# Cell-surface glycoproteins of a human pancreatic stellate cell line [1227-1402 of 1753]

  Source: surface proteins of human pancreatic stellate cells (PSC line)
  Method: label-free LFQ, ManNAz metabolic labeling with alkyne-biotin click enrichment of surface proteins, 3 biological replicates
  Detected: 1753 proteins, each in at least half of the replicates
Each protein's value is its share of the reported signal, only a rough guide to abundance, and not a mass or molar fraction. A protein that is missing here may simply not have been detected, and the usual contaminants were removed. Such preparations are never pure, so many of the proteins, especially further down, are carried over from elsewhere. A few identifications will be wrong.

Peptidyl-prolyl cis-trans isomerase FKBP3 (FKBP3): 28 ppm, annotated in: nucleus; Golgi apparatus protein 1 (GLG1): 28 ppm, annotated in: Golgi and cytoplasm; Formin-like protein 2 (FMNL2): 28 ppm, annotated in: cytoplasm; Purine nucleoside phosphorylase (PNP): 28 ppm, annotated in: cytoplasm; Stomatin-like protein 2, mitochondrial (STOML2): 28 ppm, annotated in: cell membrane and mitochondrion; Cullin-4B (CUL4B): 28 ppm, annotated in: cytoplasm and nucleus; Biliverdin reductase A (BLVRA): 28 ppm, annotated in: cytoplasm and cytosol; E3 ubiquitin-protein ligase NEDD4 (NEDD4): 27 ppm, annotated in: cytoplasm and nucleus; Insulin-degrading enzyme (IDE): 27 ppm, annotated in: cytoplasm and cytosol; 26S proteasome regulatory subunit 4 (PSMC1): 27 ppm, annotated in: cytoplasm and nucleus; FH1/FH2 domain-containing protein 1 (FHOD1): 27 ppm, annotated in: cytoplasm and cytoskeleton; 1-acyl-sn-glycerol-3-phosphate acyltransferase beta (AGPAT2): 27 ppm, annotated in: endoplasmic reticulum; Hyaluronidase-2 (HYAL2): 27 ppm, annotated in: cell membrane; Bifunctional 3'-phosphoadenosine 5'-phosphosulfate synthase 1 (PAPSS1): 27 ppm; Glutaryl-CoA dehydrogenase, mitochondrial (GCDH): 27 ppm, annotated in: mitochondrion; Isochorismatase domain-containing protein 1 (ISOC1): 27 ppm; Alpha-1,3-mannosyl-glycoprotein 2-beta-N-acetylglucosaminyltransferase (MGAT1): 27 ppm, annotated in: Golgi and cytoplasm; Non-receptor tyrosine-protein kinase TYK2 (TYK2): 27 ppm; SH2 domain-containing protein 4A (SH2D4A): 27 ppm, annotated in: cytoplasm.
Inverted formin-2 (INF2): 27 ppm, annotated in: cytoplasm and perinuclear region; E3 SUMO-protein ligase RanBP2 (RANBP2): 27 ppm, annotated in: nucleus and nuclear pore complex; DnaJ homolog subfamily B member 11 (DNAJB11): 27 ppm, annotated in: endoplasmic reticulum; NADH dehydrogenase [ubiquinone] 1 alpha subcomplex subunit 9, mitochondrial (NDUFA9): 27 ppm, annotated in: mitochondrion; Elongation factor 1-delta (EEF1D): 27 ppm, annotated in: nucleus; Cathepsin D (CTSD): 27 ppm; Transmembrane emp24 domain-containing protein 10 (TMED10): 26 ppm, annotated in: endoplasmic reticulum and Golgi; Parkinson disease protein 7 (PARK7): 26 ppm, annotated in: cell membrane and cytoplasm; Keratin, type II cytoskeletal 7 (KRT7/KRT84): 26 ppm, annotated in: cytoplasm; Inactive N-acetylated-alpha-linked acidic dipeptidase-like protein 2 (NAALADL2): 26 ppm, annotated in: membrane; Endoplasmic reticulum transmembrane helix translocase (ATP13A1): 26 ppm, annotated in: endoplasmic reticulum; Calpastatin (CAST): 26 ppm; eIF5-mimic protein 1 (BZW2): 26 ppm, annotated in: cytoplasm; Mitogen-activated protein kinase 3 (MAPK3): 26 ppm, annotated in: cytoplasm and nucleus; Thioredoxin reductase 1, cytoplasmic (TXNRD1): 26 ppm, annotated in: cytoplasm and nucleus; COX assembly mitochondrial protein homolog (CMC1): 26 ppm, annotated in: mitochondrion; Rho-associated protein kinase 2 (ROCK2): 26 ppm, annotated in: cytoplasm and cell membrane; Alpha-1,6-mannosyl-glycoprotein 2-beta-N-acetylglucosaminyltransferase (MGAT2): 26 ppm, annotated in: Golgi; 1-acyl-sn-glycerol-3-phosphate acyltransferase gamma (AGPAT3): 26 ppm, annotated in: endoplasmic reticulum and nucleus.
Tyrosine-protein phosphatase non-receptor type 9 (PTPN9): 25 ppm, annotated in: cytoplasm; Protein SCO2 homolog, mitochondrial (SCO2): 25 ppm, annotated in: mitochondrion; Serine/threonine-protein kinase SIK3 (SIK3): 25 ppm, annotated in: cytoplasm; Large ribosomal subunit protein eL30 (RPL30): 25 ppm, annotated in: cytoplasm; Ubiquitin-conjugating enzyme E2 N (UBE2N/UBE2NL): 25 ppm, annotated in: nucleus and cytoplasm; Signal transducer and activator of transcription 3 (STAT3): 25 ppm, annotated in: cytoplasm and nucleus; Dol-P-Glc:Glc(2)Man(9)GlcNAc(2)-PP-Dol alpha-1,2-glucosyltransferase (ALG10B/ALG10): 25 ppm, annotated in: endoplasmic reticulum; ATP-dependent RNA helicase DHX15 (DHX15): 24 ppm, annotated in: nucleus and nucleolus; Cholesterol transporter ABCA5 (ABCA5): 24 ppm, annotated in: Golgi and lysosome; Transmembrane protein 200A (TMEM200A): 24 ppm, annotated in: membrane; Cell adhesion molecule 4 (CADM4): 24 ppm, annotated in: membrane; Microfibril-associated glycoprotein 3 (MFAP3/MFAP3L): 24 ppm, annotated in: cell membrane; Transmembrane protein 120A (TMEM120A): 24 ppm, annotated in: cell membrane and nucleus; 26S proteasome non-ATPase regulatory subunit 2 (PSMD2): 24 ppm; 2'-5'-oligoadenylate synthase 2 (OAS2): 24 ppm, annotated in: cytoplasm and perinuclear region; Galectin-7 (LGALS7): 24 ppm, annotated in: cytoplasm and nucleus; Ras-related protein Rab-14 (RAB14): 24 ppm, annotated in: recycling endosome and early endosome membrane; Acyl-CoA (8-3)-desaturase (FADS1): 24 ppm, annotated in: endoplasmic reticulum and mitochondrion; Phosphatidylglycerophosphatase and protein-tyrosine phosphatase 1 (PTPMT1): 24 ppm, annotated in: mitochondrion.
Thyrotropin-releasing hormone-degrading ectoenzyme (TRHDE): 24 ppm, annotated in: membrane; Thioredoxin-dependent peroxide reductase, mitochondrial (PRDX3): 24 ppm, annotated in: mitochondrion and cytoplasm; Adhesion G protein-coupled receptor A3 (ADGRA3): 24 ppm, annotated in: membrane; Transient receptor potential cation channel subfamily M member 4 (TRPM4): 24 ppm, annotated in: cell membrane and endoplasmic reticulum; V-type proton ATPase subunit S1 (ATP6AP1): 24 ppm, annotated in: endoplasmic reticulum and cytoplasmic vesicle; Schlafen family member 5 (SLFN5): 24 ppm; NADH dehydrogenase (ubiquinone) complex I, assembly factor 6 (NDUFAF6): 24 ppm, annotated in: mitochondrion and cytoplasm; Serine/threonine-protein kinase A-Raf (ARAF): 24 ppm; Uridine 5'-monophosphate synthase (UMPS): 23 ppm; Protein APCDD1-like (APCDD1L): 23 ppm, annotated in: membrane; ATP-binding cassette sub-family D member 1 (ABCD1): 23 ppm, annotated in: peroxisome and mitochondrion; Protein NOXP20 (FAM114A1): 23 ppm, annotated in: cytoplasm; Reticulocalbin-1 (RCN1): 23 ppm, annotated in: endoplasmic reticulum; B1 bradykinin receptor (BDKRB1): 23 ppm, annotated in: cell membrane; Early endosome antigen 1 (EEA1): 23 ppm, annotated in: cytoplasm and early endosome membrane; Signal transducer and activator of transcription 2 (STAT2): 23 ppm, annotated in: cytoplasm and nucleus; Eukaryotic translation initiation factor 3 subunit A (EIF3A): 23 ppm, annotated in: cytoplasm; Dihydroxyacetone phosphate acyltransferase (GNPAT): 23 ppm, annotated in: peroxisome; Tubulin gamma-2 chain (TUBG2/TUBG1): 23 ppm, annotated in: cytoplasm and cytoskeleton.
Adenosine 3'-phospho 5'-phosphosulfate transporter 2 (SLC35B3): 23 ppm, annotated in: Golgi; Polypyrimidine tract-binding protein 1 (PTBP1): 23 ppm, annotated in: nucleus; Coiled-coil domain-containing protein 9 (CCDC9): 23 ppm; Adhesion G protein-coupled receptor E2 (ADGRE2): 23 ppm, annotated in: cell membrane and cell projection; Dolichyl-diphosphooligosaccharide--protein glycosyltransferase subunit STT3B (STT3B): 23 ppm, annotated in: endoplasmic reticulum; RNA cytosine C(5)-methyltransferase NSUN2 (NSUN2): 23 ppm, annotated in: nucleus and nucleolus; Solute carrier family 67 member A1 (SLC67A1): 23 ppm, annotated in: apical cell membrane; Proteasome subunit beta type-5 (PSMB5): 23 ppm, annotated in: cytoplasm and nucleus; Lysophosphatidylcholine acyltransferase 1 (LPCAT1): 23 ppm, annotated in: endoplasmic reticulum and Golgi; 1-acyl-sn-glycerol-3-phosphate acyltransferase delta (AGPAT4): 22 ppm, annotated in: endoplasmic reticulum; Inositol 1,4,5-trisphosphate receptor-interacting protein (ITPRIP): 22 ppm, annotated in: cell membrane and nucleus; Enoyl-CoA delta isomerase 2 (ECI2): 22 ppm, annotated in: mitochondrion and peroxisome; Calcium-activated potassium channel subunit alpha-1 (KCNMA1): 22 ppm, annotated in: cell membrane; E3 ubiquitin-protein ligase TRIM33 (TRIM33): 22 ppm, annotated in: nucleus; Tumor susceptibility gene 101 protein (TSG101): 22 ppm, annotated in: cytoplasm and early endosome membrane; EH domain-containing protein 4 (EHD4): 22 ppm, annotated in: early endosome membrane and recycling endosome membrane; Serine/threonine-protein kinase MRCK alpha (CDC42BPA): 22 ppm, annotated in: cytoplasm and cell projection; Protocadherin gamma-C5 (PCDHGC5): 22 ppm, annotated in: cell membrane; Probable bifunctional dTTP/UTP pyrophosphatase/methyltransferase protein (ASMTL): 22 ppm.
Serine hydroxymethyltransferase, mitochondrial (SHMT2): 22 ppm, annotated in: mitochondrion and cytoplasm; Glutathione peroxidase 1 (GPX1): 22 ppm, annotated in: cytoplasm and mitochondrion; Glutathione peroxidase 7 (GPX7): 22 ppm, annotated in: secreted; Trafficking protein particle complex subunit 5 (TRAPPC5): 22 ppm, annotated in: Golgi and endoplasmic reticulum; Protein transport protein Sec16A (SEC16A): 22 ppm, annotated in: endoplasmic reticulum and Golgi; Adenine phosphoribosyltransferase (APRT): 22 ppm, annotated in: cytoplasm; Cytoplasmic dynein 1 intermediate chain 2 (DYNC1I2): 22 ppm, annotated in: cytoplasm and cytoskeleton; Tetraspanin-5 (TSPAN5): 22 ppm, annotated in: cell membrane; Serine/threonine-protein phosphatase 2A catalytic subunit alpha isoform (PPP2CA/PPP2CB): 22 ppm, annotated in: cytoplasm and nucleus; Proteasome subunit alpha type-1 (PSMA1): 22 ppm, annotated in: cytoplasm and nucleus; Pleckstrin homology-like domain family B member 2 (PHLDB2): 22 ppm, annotated in: cytoplasm and cell cortex; Abscission/NoCut checkpoint regulator (ZFYVE19): 22 ppm, annotated in: cytoplasm and cytoskeleton; Peptidyl-prolyl cis-trans isomerase FKBP8 (FKBP8): 22 ppm, annotated in: mitochondrion; Epsin-1 (EPN1/EPN3): 22 ppm, annotated in: cytoplasm and cell membrane; Cysteine and histidine-rich domain-containing protein 1 (CHORDC1): 22 ppm; Reticulon-3 (RTN3): 22 ppm, annotated in: endoplasmic reticulum and Golgi; Arginine--tRNA ligase, cytoplasmic (RARS1): 22 ppm, annotated in: cytoplasm and cytosol; F-actin-capping protein subunit alpha-2 (CAPZA2): 21 ppm; Sterol O-acyltransferase 1 (SOAT1): 21 ppm, annotated in: endoplasmic reticulum.
Histidine ammonia-lyase (HAL): 21 ppm; Liprin-beta-1 (PPFIBP1): 21 ppm, annotated in: cytoplasm and cell cortex; Carnitine O-palmitoyltransferase 1, liver isoform (CPT1A): 21 ppm, annotated in: mitochondrion; Major facilitator superfamily domain-containing protein 10 (MFSD10): 21 ppm, annotated in: nucleus and cell membrane; Cysteine desulfurase (NFS1): 21 ppm, annotated in: mitochondrion and cytoplasm; Protein transport protein Sec23A (SEC23A): 21 ppm, annotated in: cytoplasmic vesicle and copii-coated vesicle membrane; A-kinase anchor protein 12 (AKAP12): 21 ppm, annotated in: cytoplasm and cell cortex; Endophilin-B1 (SH3GLB1): 21 ppm, annotated in: cytoplasm and Golgi; Semaphorin-3C (SEMA3C): 21 ppm, annotated in: secreted; 45 kDa calcium-binding protein (SDF4): 21 ppm, annotated in: Golgi and cytoplasm; Eukaryotic translation initiation factor 1A, X-chromosomal (EIF1AX/EIF1AY): 21 ppm, annotated in: cytoplasm; Metaxin-3 (MTX3): 21 ppm, annotated in: mitochondrion; TBC1 domain family member 1 (TBC1D1): 21 ppm, annotated in: nucleus; Spartin (SPART): 20 ppm, annotated in: cytoplasm and midbody; Interferon regulatory factor 2-binding protein 2 (IRF2BP2): 20 ppm, annotated in: cytoplasm and nucleus; Serine/threonine-protein kinase OSR1 (OXSR1): 20 ppm, annotated in: cytoplasm; Mothers against decapentaplegic homolog 5 (SMAD5): 20 ppm, annotated in: cytoplasm and nucleus; FAST kinase domain-containing protein 2, mitochondrial (FASTKD2): 20 ppm, annotated in: mitochondrion; Alpha-centractin (ACTR1A/ACTR1B): 20 ppm, annotated in: cytoplasm and cytoskeleton.
Rho-related GTP-binding protein RhoE (RND3): 20 ppm, annotated in: Golgi; La-related protein 4 (LARP4): 20 ppm, annotated in: cytoplasm and stress granule; Large ribosomal subunit protein uL30 (RPL7): 20 ppm, annotated in: cytoplasm; Eukaryotic translation initiation factor 3 subunit D (EIF3D): 20 ppm, annotated in: cytoplasm; Complex I assembly factor TIMMDC1, mitochondrial (TIMMDC1): 20 ppm, annotated in: mitochondrion; Frizzled-6 (FZD6): 20 ppm, annotated in: membrane and cell membrane; Protein pelota homolog (PELO): 20 ppm, annotated in: cytoplasm; Insulin-like growth factor-binding protein 7 (IGFBP7): 20 ppm, annotated in: secreted; Lipid droplet-regulating VLDL assembly factor AUP1 (AUP1): 20 ppm, annotated in: endoplasmic reticulum and lipid droplet; Serine/threonine-protein kinase Nek1 (NEK1): 20 ppm, annotated in: nucleus and cytoplasm; Exocyst complex component 8 (EXOC8): 20 ppm, annotated in: cytoplasm and perinuclear region; Ubiquitin-conjugating enzyme E2 D2 (UBE2D2/UBE2D3): 20 ppm; Actin-binding LIM protein 3 (ABLIM3): 20 ppm, annotated in: cytoplasm; Ergosterol biosynthetic protein 28 homolog (ERG28): 20 ppm, annotated in: endoplasmic reticulum; Inhibitor of nuclear factor kappa-B kinase-interacting protein (IKBIP): 20 ppm, annotated in: endoplasmic reticulum; Proteasome activator complex subunit 2 (PSME2): 20 ppm; Activin receptor type-2A (ACVR2A): 20 ppm, annotated in: cell membrane; Far upstream element-binding protein 3 (FUBP3): 20 ppm, annotated in: nucleus; E3 ubiquitin-protein ligase listerin (LTN1): 20 ppm, annotated in: cytoplasm and cytosol.
Protocadherin beta-2 (PCDHB2): 19 ppm, annotated in: cell membrane; Rho GTPase-activating protein 1 (ARHGAP1): 19 ppm, annotated in: cytoplasm; ADP-ribosylation factor 5 (ARF5): 19 ppm, annotated in: Golgi and cytoplasm; Nucleoside diphosphate kinase B (NME2/NME2P1/NME1): 19 ppm, annotated in: cytoplasm and cell projection; Ras-related protein Rab-8B (RAB8B): 19 ppm, annotated in: cell membrane and cytoplasmic vesicle; Sorting nexin-27 (SNX27): 19 ppm, annotated in: early endosome membrane and cytoplasm; Trinucleotide repeat-containing gene 6B protein (TNRC6B): 19 ppm, annotated in: cytoplasm and p-body; Annexin A11 (ANXA11): 19 ppm, annotated in: cytoplasm and melanosome; Collagen alpha-1(XII) chain (COL12A1): 19 ppm, annotated in: secreted and extracellular space; E3 ubiquitin-protein ligase TRIP12 (TRIP12): 19 ppm, annotated in: nucleus and nucleoplasm; Large ribosomal subunit protein bL27m (MRPL27): 19 ppm, annotated in: mitochondrion; Calcium uniporter protein, mitochondrial (MCU): 19 ppm, annotated in: mitochondrion; Serine palmitoyltransferase 2 (SPTLC2): 19 ppm, annotated in: endoplasmic reticulum; Calpain-1 catalytic subunit (CAPN1): 19 ppm, annotated in: cytoplasm and cell membrane; Sec1 family domain-containing protein 1 (SCFD1): 19 ppm, annotated in: cytoplasm and endoplasmic reticulum; Protocadherin beta-14 (PCDHB14): 19 ppm, annotated in: cell membrane; DNA-3-methyladenine glycosylase (MPG): 19 ppm, annotated in: cytoplasm and mitochondrion; TRPM8 channel-associated factor 1 (TCAF1): 19 ppm, annotated in: cell membrane; Oxysterol-binding protein-related protein 11 (OSBPL11/OSBPL10): 19 ppm, annotated in: late endosome membrane and Golgi.
Phosphoribosyl pyrophosphate synthase-associated protein 1 (PRPSAP1): 19 ppm; Integrin alpha-6 (ITGA6): 19 ppm, annotated in: cell membrane; Serine protease 23 (PRSS23): 19 ppm, annotated in: secreted; Nuclear protein localization protein 4 homolog (NPLOC4): 19 ppm, annotated in: cytoplasm and cytosol; Unconventional myosin-Ie (MYO1E): 19 ppm, annotated in: cytoplasm and cytoskeleton.